== PG 16:0_18:1 ==

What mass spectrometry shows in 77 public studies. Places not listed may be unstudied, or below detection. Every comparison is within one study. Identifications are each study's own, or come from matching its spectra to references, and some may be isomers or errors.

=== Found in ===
liver (Mus musculus) [8 studies]
heart (Mus musculus) [3 studies]
brain (Mus musculus) [3 studies]
HEK293 cells (Homo sapiens) [2 studies]
left ventricle (Homo sapiens) [2 studies]
iPSC-derived microglia (Homo sapiens) [2 studies]
PANC-1 cells (Homo sapiens) [2 studies]
MIA PaCa-2 cells (Homo sapiens) [2 studies]
ear skin (Mus musculus) [2 studies]
lung (Mus musculus) [2 studies]
blood serum (Mus musculus) [2 studies]
basal ganglia (Mus musculus) [2 studies]
cerebellum (Mus musculus) [2 studies]
cerebral cortex (Mus musculus) [2 studies]
hippocampus (Mus musculus) [2 studies]
hypothalamus (Mus musculus) [2 studies]
medulla (Mus musculus) [2 studies]
midbrain (Mus musculus) [2 studies]
olfactory bulb (Mus musculus) [2 studies]
pons (Mus musculus) [2 studies]
thalamus (Mus musculus) [2 studies]
colon contents (Mus musculus) [2 studies]
cerebrum (Mus musculus) [2 studies]
right ventricle (Ovis aries) [2 studies]
right ventricle (Rattus norvegicus) [2 studies]
edible part (Allium cepa) [1 study]
bulb (Allium sativum) [1 study]
aerial parts (Arabidopsis thaliana) [1 study]
shoot (Arabidopsis thaliana) [1 study]
edible part (Beta vulgaris) [1 study]
skeletal muscle (Bos taurus) [1 study]
1771 cells (Canis lupus familiaris) [1 study]
Abram cells (Canis lupus familiaris) [1 study]
Bliley cells (Canis lupus familiaris) [1 study]
C2 cells (Canis lupus familiaris) [1 study]
CML6M cells (Canis lupus familiaris) [1 study]
CMT12 cells (Canis lupus familiaris) [1 study]
CMT27 cells (Canis lupus familiaris) [1 study]
D17 cells (Canis lupus familiaris) [1 study]
DH82 cells (Canis lupus familiaris) [1 study]
Den-HSA cells (Canis lupus familiaris) [1 study]
HMPOS cells (Canis lupus familiaris) [1 study]
Moresco cells (Canis lupus familiaris) [1 study]
OS24 cells (Canis lupus familiaris) [1 study]
OSA8 cells (Canis lupus familiaris) [1 study]
PARKS cells (Canis lupus familiaris) [1 study]
Tyler1 cells (Canis lupus familiaris) [1 study]
Tyler2 cells (Canis lupus familiaris) [1 study]
edible part (Capsicum annuum) [1 study]
edible part (Cicer arietinum) [1 study]
skeletal muscle (Danio rerio) [1 study]
edible part (Daucus carota) [1 study]
head (Drosophila melanogaster) [1 study]
edible part (Fragaria x ananassa) [1 study]
fruit (Fragaria x ananassa) [1 study]
edible part (Glycine max) [1 study]
K562 cells (Homo sapiens) [1 study]
liver (Homo sapiens) [1 study]
subcutaneous adipose tissue (Homo sapiens) [1 study]
visceral adipose tissue (Homo sapiens) [1 study]
blood plasma (Homo sapiens) [1 study]
MDA-MB-231 cells (Homo sapiens) [1 study]
bone (Homo sapiens) [1 study]
stool (Homo sapiens) [1 study]
fallopian tube epithelial cells (Homo sapiens) [1 study]
ovarian cancer cells (Homo sapiens) [1 study]
A375 cells (Homo sapiens) [1 study]
A549 cells (Homo sapiens) [1 study]
A549 cells (Homo sapiens with Rickettsia parkeri) [1 study]
feces (Homo sapiens) [1 study]
hippocampus (Homo sapiens) [1 study]
HCT116 spheroids (Homo sapiens) [1 study]
HT-29 spheroids (Homo sapiens) [1 study]
aortic valve (Homo sapiens) [1 study]
U2OS cells (Homo sapiens) [1 study]
blood (Homo sapiens) [1 study]
HAP1 cells (Homo sapiens) [1 study]
Hep3B cells (Homo sapiens) [1 study]
RCC4 cells (Homo sapiens) [1 study]
dorsolateral prefrontal cortex (Homo sapiens) [1 study]
microglia (Homo sapiens) [1 study]
edible part (Lactuca sativa) [1 study]
leaf (Lactuca sativa) [1 study]
liver (Macaca fascicularis) [1 study]
blood serum (Macaca fascicularis) [1 study]
hepatic portal vein serum (Macaca fascicularis) [1 study]
edible part (Malus domestica) [1 study]
fruit (Malus domestica) [1 study]
brain (Mesocricetus auratus) [1 study]
C2C12 cells (Mus musculus) [1 study]
adrenal gland (Mus musculus) [1 study]
brown adipose tissue (Mus musculus) [1 study]
eye (Mus musculus) [1 study]
feces (Mus musculus) [1 study]
kidney (Mus musculus) [1 study]
skeletal muscle (Mus musculus) [1 study]
small intestine (Mus musculus) [1 study]
testis (Mus musculus) [1 study]
white adipose tissue (Mus musculus) [1 study]
retina (Mus musculus) [1 study]
spleen B cells (Mus musculus) [1 study]
lung airways (Mus musculus) [1 study]
cultured kidney cells (Mus musculus) [1 study]
lung (Mus musculus with Mycobacterium tuberculosis) [1 study]
colon mucosa (Mus musculus) [1 study]
stomach contents (Mus musculus) [1 study]
proximal small intestine contents (Mus musculus) [1 study]
mid small intestine contents (Mus musculus) [1 study]
distal small intestine contents (Mus musculus) [1 study]
cecal contents (Mus musculus) [1 study]
bone marrow myeloid cells (Mus musculus) [1 study]
liver tumor (Mus musculus) [1 study]
mPDAC1 cells (Mus musculus) [1 study]
pancreatic cancer cells (Mus musculus) [1 study]
gastrocnemius muscle (Mus musculus) [1 study]
microglia (Mus musculus) [1 study]
spinal cord (Mus musculus) [1 study]
bone marrow-derived macrophages (Mus musculus) [1 study]
cortex (Mus musculus) [1 study]
cultured cells (Mycoplasma mycoides) [1 study]
spleen (Myotis lucifugus) [1 study]
spleen (Myotis lucifugus with Pseudogymnoascus destructans) [1 study]
white adipose tissue (Myotis lucifugus) [1 study]
leaf (Ocimum basilicum) [1 study]
edible part (Olea europaea) [1 study]
aerial parts (Oryza sativa) [1 study]
edible part (Phaseolus vulgaris) [1 study]
edible part (Prunus persica) [1 study]
edible part (Pyrus communis) [1 study]
kidney (Rattus norvegicus) [1 study]
lung (Rattus norvegicus) [1 study]
liver (Rattus norvegicus) [1 study]
brown adipose tissue (Rattus norvegicus) [1 study]
white adipose tissue (Rattus norvegicus) [1 study]
edible part (Solanum lycopersicum) [1 study]
fruit (Solanum lycopersicum) [1 study]
aerial parts (Solanum melongena) [1 study]
edible part (Spinacia oleracea) [1 study]
edible part (Zea mays) [1 study]

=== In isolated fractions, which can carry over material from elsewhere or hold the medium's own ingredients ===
frontal cortex, extracellular vesicles (Homo sapiens) [1 study]
heart, mitochondria (Mus musculus) [1 study]
skeletal muscle, mitochondria (Mus musculus) [1 study]

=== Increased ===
vemurafenib-resistant vs parental [human A375 melanoma cells]: 3.1-fold (n=4)
high-fat diet vs chow diet, both with plain water [serum of adult male C57BL/6 mice]: 2.2-fold (n=11)
16 weeks vs 3 weeks old [cerebellum of male and female C57BL/6NCrl mice]: 1.7-fold (n=16)
APP knock-in vs no APP knock-in, wild-type Gpr34, 8 months old [FACS-sorted microglia from brains of mice]: 1.5-fold (n=10)
lipid-depleted vs lipid-replete serum, in TIFM + arginine [KrasG12D; Trp53-null mouse pancreatic ductal adenocarcinoma cells (mPDAC1) cultured in TIFM supplemented with 1.149 mM arginine]: 3.4-fold (n=3)

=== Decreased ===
amoxicillin vs vehicle [luminal contents of the cecum of C57BL/6 mice]: 7.9-fold (n=6)
KPC tumor-bearing vs saline control, young mice [gastrocnemius muscle of young (8-week-old) male mice]: 1.8-fold (n=5)
tty mutant vs wild type [heads of adult Drosophila melanogaster flies]: 3.1-fold (n=4)
1000 nM methotrexate (24 h) vs vehicle [human K562 cells]: 2.2-fold (n=10)
alpha-eleostearic acid (50 uM, 24 h) vs vehicle, in RPMI [mouse pancreatic ductal adenocarcinoma mPDAC1 cells cultured in RPMI]: 1.9-fold (n=3)
alpha-eleostearic acid (50 uM, 24 h) vs vehicle, in TIFM [mouse pancreatic ductal adenocarcinoma mPDAC1 cells cultured in tumor interstitial fluid medium (TIFM)]: 1.9-fold (n=3)
carboplatin-resistant vs parental [human OVCAR-5 cells]: 3.6-fold (n=3)
acute treadmill running vs sedentary, in Nampt knockout [mitochondria isolated from skeletal muscle of adult male mice]: 1.6-fold (n=8)

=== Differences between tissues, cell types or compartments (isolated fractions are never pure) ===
cerebellum vs cerebral cortex, both 16 weeks old [Mus musculus]: 1.7-fold higher (n=16)